TG 18:2_18:3_18:1

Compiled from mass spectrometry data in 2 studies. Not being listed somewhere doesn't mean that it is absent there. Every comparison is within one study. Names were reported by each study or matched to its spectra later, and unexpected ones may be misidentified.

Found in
feces (Homo sapiens); 1 study
lung (Mus musculus); 1 study
lung (Mus musculus with Mycobacterium tuberculosis); 1 study

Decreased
12 weeks after Mycobacterium tuberculosis infection vs uninfected — lung of adult female BALB/c mice — 2.2× (n=5)